== Mouse embryonic stem cells three days after withdrawal of the MEK inhibitor from 2iL, versus 2iL ==

Mouse E14Tg2a embryonic stem cells from 2iL culture were kept for three days in serum-free medium with CHIR99021 and LIF but without the MEK inhibitor PD0325901, and compared with cells maintained in 2iL. Restoring MEK–ERK signalling while GSK3 stays inhibited shows which ground-state proteins depend on blocking ERK.

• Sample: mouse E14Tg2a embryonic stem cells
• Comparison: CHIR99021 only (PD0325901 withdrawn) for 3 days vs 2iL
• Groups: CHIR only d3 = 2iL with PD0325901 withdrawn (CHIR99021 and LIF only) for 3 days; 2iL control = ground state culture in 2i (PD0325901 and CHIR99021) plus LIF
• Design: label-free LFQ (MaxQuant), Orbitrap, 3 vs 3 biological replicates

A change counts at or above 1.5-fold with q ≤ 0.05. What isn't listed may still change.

Of 3975 proteins tested, 107 were higher and 203 lower in “CHIR only d3” than in “2iL control”.

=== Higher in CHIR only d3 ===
• Pdk1; 26-fold, 3/3 agree
• Dnmt3a; 5.9-fold, 3/3 agree
• Peg10; 4.6-fold, 3/3 agree
• Dnmt3l; 4.6-fold, 3/3 agree
• Ireb2; 4.5-fold, 3/3 agree
• Dnmt3b; 4.4-fold, 3/3 agree
• Utf1; 4.4-fold, 3/3 agree
• Slc16a3; 4.3-fold, 3/3 agree
• Tns3; 3.8-fold, 3/3 agree
• Anxa2; 3.5-fold, 3/3 agree
• Apoe; 3-fold, 3/3 agree
• Slc29a1; 2.9-fold, 3/3 agree
• Anxa5; 2.8-fold, 3/3 agree
• Dusp9; 2.8-fold, 3/3 agree
• Klf5; 2.8-fold, 2/2 agree
• Grb7; 2.7-fold, 3/3 agree
• Smim26; 2.7-fold, 2/2 agree
• Hus1; 2.6-fold, 3/3 agree
• Mest; 2.5-fold, 2/2 agree
• Znf512; 2.5-fold, 2/2 agree
• Crmp1; 2.4-fold, 3/3 agree
• Gpa33; 2.4-fold, 3/3 agree
• Pfkl; 2.4-fold, 3/3 agree
• Ephx2; 2.4-fold, 3/3 agree
• Epcam; 2.4-fold, 3/3 agree
• Rdh11; 2.3-fold, 3/3 agree
• Crabp1; 2.3-fold, 3/3 agree
• Nol7; 2.3-fold, 2/2 agree
• Cmss1; 2.3-fold, 3/3 agree
• Prodh; 2.2-fold, 3/3 agree
• Dars2; 2.2-fold, 3/3 agree
• Pecr; 2.2-fold, 3/3 agree
• Adk; 2.2-fold, 3/3 agree
• Ube3c; 2.1-fold, 3/3 agree
• Clgn; 2.1-fold, 3/3 agree
• Glul; 2.1-fold, 3/3 agree
• Basp1; 2.1-fold, 3/3 agree
• Camk2g; 2.1-fold, 2/2 agree
• Pnp; 2.1-fold, 3/3 agree
• Deptor; 2.1-fold, 2/2 agree
• Lin28a; 2.1-fold, 3/3 agree
• Mettl27; 2-fold, 2/2 agree
• Chmp2b; 2-fold, 2/2 agree
• Pgm1; 2-fold, 3/3 agree
• Slc7a3; 2-fold, 3/3 agree
• Ldha; 2-fold, 3/3 agree
• Znf451; 2-fold, 2/2 agree
• Riox2; 2-fold, 3/3 agree
• Pom121; 2-fold, 3/3 agree
• Prps2; 2-fold, 3/3 agree
• Parp2; 2-fold, 3/3 agree
• Npl; 2-fold, 3/3 agree
• Tet1; 2-fold, 3/3 agree
• Ctsl; 2-fold, 2/2 agree
• Ppp2r5a; 2-fold, 2/2 agree
• L1td1; 1.9-fold, 3/3 agree
• Kdm4c; 1.9-fold, 3/3 agree
• Pycr1; 1.9-fold, 3/3 agree
• Rala; 1.9-fold, 3/3 agree
• Eps8; 1.9-fold, 2/2 agree
• Txnl4a; 1.9-fold, 3/3 agree
• Aldoc; 1.9-fold, 3/3 agree
• Abcg2; 1.9-fold, 2/2 agree
• Pycr2; 1.9-fold, 3/3 agree
• Fam169a; 1.9-fold, 3/3 agree
• Alkbh5; 1.9-fold, 2/2 agree
• Slc7a5; 1.8-fold, 3/3 agree
• Ghitm; 1.8-fold, 3/3 agree
• Tcea3; 1.8-fold, 3/3 agree
• Acadl; 1.8-fold, 3/3 agree
• Ctbp2; 1.8-fold, 3/3 agree
• Cox15; 1.8-fold, 3/3 agree
• Rrp8; 1.8-fold, 3/3 agree
• Tomm70; 1.8-fold, 3/3 agree
• Pkp2; 1.8-fold, 3/3 agree
• Gfm2; 1.7-fold, 3/3 agree
• Rad23a; 1.7-fold, 2/2 agree
• Gldc; 1.7-fold, 3/3 agree
• Pfkp; 1.7-fold, 3/3 agree
• Pgk1; 1.7-fold, 3/3 agree
• Supv3l1; 1.7-fold, 3/3 agree
• Nop14; 1.7-fold, 3/3 agree
• Phgdh; 1.7-fold, 3/3 agree
• Fam162a; 1.7-fold, 3/3 agree
• Amdhd2; 1.7-fold, 2/2 agree
• Ermp1; 1.7-fold, 2/2 agree
• Rbpj; 1.7-fold, 3/3 agree
• Morc2a; 1.6-fold, 3/3 agree
• Usp28; 1.6-fold, 3/3 agree
• Sfxn1; 1.6-fold, 3/3 agree
• Adprh; 1.6-fold, 3/3 agree
• Slc3a2; 1.6-fold, 3/3 agree
• Slc2a1; 1.6-fold, 3/3 agree
• Aldh18a1; 1.6-fold, 3/3 agree
• Lonp1; 1.6-fold, 3/3 agree
• Gpd1l; 1.6-fold, 3/3 agree
• Nif3l1; 1.6-fold, 3/3 agree
• Gcdh; 1.6-fold, 3/3 agree
• Pum3; 1.6-fold, 3/3 agree
• Pitrm1; 1.6-fold, 3/3 agree
• Tnpo3; 1.6-fold, 3/3 agree
• Gstz1; 1.5-fold, 3/3 agree
• Gnpda1; 1.5-fold, 3/3 agree
• Utrn; 1.5-fold, 3/3 agree
• Afg3l2; 1.5-fold, 3/3 agree
• Yars1; 1.5-fold, 3/3 agree
• Gclc; 1.5-fold, 3/3 agree

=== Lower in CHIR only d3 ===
• Bhmt; 17-fold, 3/3 agree
• Rnf213; 11-fold, 3/3 agree
• Bcl2l14; 7.8-fold, 2/2 agree
• Oas1a; 7.3-fold, 2/2 agree
• Gabarapl2; 6.8-fold, 3/3 agree
• Ftl1; 5.6-fold, 3/3 agree
• Ckmt1; 5-fold, 3/3 agree
• Rhpn2; 4.5-fold, 3/3 agree
• Coq7; 4.5-fold, 2/2 agree
• Mtmr12; 4.4-fold, 2/2 agree
• Serpinb1a; 4.3-fold, 2/2 agree
• Ube2c; 4.1-fold, 3/3 agree
• Gss; 3.9-fold, 3/3 agree
• Ckb; 3.7-fold, 3/3 agree
• Cald1; 3.6-fold, 3/3 agree
• Mt2; 3.6-fold, 2/2 agree
• Kit; 3.6-fold, 2/2 agree
• Dazl; 3.3-fold, 2/2 agree
• Ncam1; 3.3-fold, 2/2 agree
• Map7; 3.2-fold, 3/3 agree
• Tes; 3.1-fold, 2/2 agree
• Tubb3; 3-fold, 3/3 agree
• Cnn2; 2.9-fold, 2/2 agree
• Apobec2; 2.9-fold, 2/2 agree
• Ttc39b; 2.7-fold, 3/3 agree
• Sh3bp1; 2.7-fold, 2/2 agree
• Gm17386; 2.6-fold, 2/2 agree
• Wdr62; 2.5-fold, 2/2 agree
• Fryl; 2.5-fold, 2/2 agree
• Nid1; 2.5-fold, 2/2 agree
• Selenos; 2.5-fold, 2/2 agree
• Dna2; 2.5-fold, 3/3 agree
• Chmp4c; 2.4-fold, 2/2 agree
• Tk1; 2.4-fold, 3/3 agree
• Cul7; 2.4-fold, 3/3 agree
• Fam3c; 2.4-fold, 3/3 agree
• Csrp1; 2.4-fold, 3/3 agree
• Bcam; 2.4-fold, 3/3 agree
• Alg13; 2.3-fold, 3/3 agree
• Nfatc2ip; 2.3-fold, 3/3 agree
• Spats2; 2.3-fold, 2/2 agree
• Taf5l; 2.3-fold, 3/3 agree
• Tada3; 2.3-fold, 2/2 agree
• Pls3; 2.3-fold, 3/3 agree
• Tdrp; 2.3-fold, 2/2 agree
• Ak1; 2.2-fold, 3/3 agree
• Iqgap3; 2.2-fold, 3/3 agree
• Nusap1; 2.2-fold, 2/2 agree
• Ostf1; 2.2-fold, 3/3 agree
• Hk1; 2.1-fold, 3/3 agree
• Cbr3; 2.1-fold, 3/3 agree
• Smtnl2; 2.1-fold, 3/3 agree
• Nanog; 2.1-fold, 2/2 agree
• Rnf7; 2.1-fold, 2/2 agree
• Znf326; 2.1-fold, 2/2 agree
• Hip1; 2.1-fold, 3/3 agree
• Uimc1; 2.1-fold, 2/2 agree
• Brwd1; 2.1-fold, 3/3 agree
• Mtm1; 2-fold, 2/2 agree
• Khdc3; 2-fold, 3/3 agree
• Edf1; 2-fold, 3/3 agree
• Acaa2; 2-fold, 3/3 agree
• Gstp2; 2-fold, 2/2 agree
• Atp1b1; 2-fold, 3/3 agree
• Aurkc; 2-fold, 3/3 agree
• Mtco2; 2-fold, 3/3 agree
• Prc1; 2-fold, 3/3 agree
• Mkln1; 2-fold, 3/3 agree
• Gpx1; 1.9-fold, 3/3 agree
• Elavl2/Elavl4; 1.9-fold, 3/3 agree
• Capn1; 1.9-fold, 3/3 agree
• Arhgef18; 1.9-fold, 3/3 agree
• Lgalsl; 1.9-fold, 2/2 agree
• Tcf25; 1.9-fold, 3/3 agree
• Snx18; 1.9-fold, 3/3 agree
• Flcn; 1.9-fold, 2/2 agree
• Ccdc43; 1.9-fold, 2/2 agree
• Unc45a; 1.9-fold, 3/3 agree
• Cd2bp2; 1.9-fold, 2/2 agree
• Pip4k2c; 1.8-fold, 2/2 agree
• Ptk7; 1.8-fold, 3/3 agree
• Rad54l2; 1.8-fold, 2/2 agree
• Itgav; 1.8-fold, 3/3 agree
• Txndc9; 1.8-fold, 3/3 agree
• Iqgap1; 1.8-fold, 3/3 agree
• Myof; 1.8-fold, 3/3 agree
• Ldlr; 1.8-fold, 3/3 agree
• Pdxk; 1.8-fold, 3/3 agree
• Uck2; 1.8-fold, 3/3 agree
• Kras; 1.8-fold, 3/3 agree
• Eps15; 1.8-fold, 3/3 agree
• Mvp; 1.8-fold, 3/3 agree
• Aebp2; 1.8-fold, 3/3 agree
• Kif20a; 1.8-fold, 3/3 agree
• Znf428; 1.7-fold, 2/2 agree
• Dhps; 1.7-fold, 2/2 agree
• Hsd17b14; 1.7-fold, 3/3 agree
• Tubb2b; 1.7-fold, 3/3 agree
• Cox5b; 1.7-fold, 2/2 agree
• Bpnt1; 1.7-fold, 3/3 agree
• Gstm2; 1.7-fold, 3/3 agree
• Aldh1l1; 1.7-fold, 3/3 agree
• Wwc2; 1.7-fold, 3/3 agree
• Cobl; 1.7-fold, 3/3 agree
• Cnn3; 1.7-fold, 3/3 agree
• Gtf3c3; 1.7-fold, 3/3 agree
• Isoc1; 1.7-fold, 2/2 agree
• Lima1; 1.7-fold, 3/3 agree
• Nosip; 1.7-fold, 3/3 agree
• Epb41l1; 1.7-fold, 2/2 agree
• Nrbp1; 1.7-fold, 2/2 agree
• Add1; 1.7-fold, 3/3 agree
• Cbfb; 1.7-fold, 2/2 agree
• Galnt7; 1.7-fold, 3/3 agree
• Prrc2b; 1.7-fold, 3/3 agree
• Fnta; 1.6-fold, 3/3 agree
• Gdf3; 1.6-fold, 3/3 agree
• Arvcf; 1.6-fold, 3/3 agree
• Ugdh; 1.6-fold, 3/3 agree
• Maged1; 1.6-fold, 3/3 agree
• Amt; 1.6-fold, 3/3 agree
• Map1b; 1.6-fold, 3/3 agree
• Ass1; 1.6-fold, 3/3 agree
• Crtap; 1.6-fold, 3/3 agree
• Cndp2; 1.6-fold, 3/3 agree
• Gpx4; 1.6-fold, 3/3 agree
• Larp7; 1.6-fold, 3/3 agree
• Icam1; 1.6-fold, 3/3 agree
• Tbcb; 1.6-fold, 3/3 agree
• Ppil2; 1.6-fold, 3/3 agree
• Oat; 1.6-fold, 3/3 agree
• Wdr1; 1.6-fold, 3/3 agree
• Gosr1; 1.6-fold, 3/3 agree
• Kdm5b; 1.6-fold, 3/3 agree
• Atp1a1; 1.5-fold, 3/3 agree
• Aurka; 1.5-fold, 3/3 agree
• Ap3m1; 1.5-fold, 3/3 agree
• Septin9; 1.5-fold, 3/3 agree
• Coro1b; 1.5-fold, 3/3 agree
• Llph; 1.5-fold, 3/3 agree
• Ehd1; 1.5-fold, 3/3 agree
• Myo10; 1.5-fold, 3/3 agree

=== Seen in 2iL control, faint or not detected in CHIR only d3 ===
• Calcoco2; 3/3 replicates
• Zfp292; 3/3 replicates
• Xlr3c/Xlr3b/Xlr3a; 3/3 replicates
• Carhsp1; 3/3 replicates
• Syne2; 3/3 replicates
• Rbis; 3/3 replicates
• Ndufa3; 3/3 replicates
• Npc1; 3/3 replicates
• Akt2; 3/3 replicates
• Lmo7; 3/3 replicates
• Sparc; 3/3 replicates
• Uxt; 3/3 replicates
• Mcts2; 3/3 replicates
• Pex13; 3/3 replicates
• Mme; 3/3 replicates
• Mtch1; 3/3 replicates
• Mras; 3/3 replicates
• Pramel14; 3/3 replicates
• Erich1; 3/3 replicates
• Dmgdh; 3/3 replicates
• Ngfr; 3/3 replicates
• Fsd1; 3/3 replicates
• Rab3a; 3/3 replicates
• Capn5; 3/3 replicates
• Derl1; 3/3 replicates
• Tmem254; 3/3 replicates
• Kmt2b; 3/3 replicates
• Acadsb; 3/3 replicates
• Gm10323; 3/3 replicates
• Vcpip1; 3/3 replicates
• Ticrr; 3/3 replicates
• Bsdc1; 3/3 replicates
• Odc1; 3/3 replicates
• Dsg2; 3/3 replicates
• Katnb1; 3/3 replicates
• Nr2c2ap; 3/3 replicates
• Jakmip1; 3/3 replicates
• Creld1; 3/3 replicates
• Crygd/Cryge/Crygf; 3/3 replicates
• Thap11; 3/3 replicates
• Pphln1; 3/3 replicates
• Rhox9; 3/3 replicates
• Gpx2; 3/3 replicates
• Epha4; 3/3 replicates
• Jak3; 3/3 replicates
• Mgmt; 3/3 replicates
• Setd6; 3/3 replicates
• Vps37a; 3/3 replicates
• Pi4kb; 3/3 replicates
• Lcp1; 3/3 replicates
• Btrc; 3/3 replicates
• Gk5; 3/3 replicates
• Slain2; 3/3 replicates
• Pofut1; 3/3 replicates
• Tax1bp1; 3/3 replicates
• Tbk1; 3/3 replicates
• Csnk1g1/Csnk1g3/Csnk1g2; 3/3 replicates
• Mrgbp; 3/3 replicates
• Snx9; 3/3 replicates
• Tmem131; 3/3 replicates
• Ttf1; 3/3 replicates

Pyruvate dehydrogenase kinase 1, which limits pyruvate entry into mitochondrial oxidation, is the largest increase. It is followed by the DNMT3 methyltransferases, PEG10, IREB2 and UTF1. BHMT drops about 17-fold, and several other proteins that are high in 2iL, such as RNF213, OAS1A and the creatine kinases CKB and CKMT1, also fall.